## At3g26490 – BTB/POZ domain-containing protein At3g26490 in Arabidopsis thaliana

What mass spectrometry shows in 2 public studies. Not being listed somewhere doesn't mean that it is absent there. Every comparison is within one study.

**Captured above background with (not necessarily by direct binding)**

miniTurbo proximity-labelling pull-downs from Arabidopsis thaliana seedlings; NRL5-miniTurbo pull-down vs promoter-only YFP-miniTurbo, both on control plates: 87-fold (n=6)
miniTurbo proximity-labelling pull-downs from Arabidopsis thaliana seedlings; NRL5 P335L-miniTurbo pull-down vs promoter-only YFP-miniTurbo, both on control plates: 100-fold (n=6)

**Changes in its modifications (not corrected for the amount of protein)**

S376 and/or S378 phosphorylation (Q9LIM6): Arabidopsis thaliana suspension cell cultures; phosphate vs phosphate-starved: 12-fold lower (n=4)
S376 and/or S378 phosphorylation (Q9LIM6): Arabidopsis thaliana suspension cell cultures; phosphite vs phosphate-starved: 4.1-fold lower (n=3)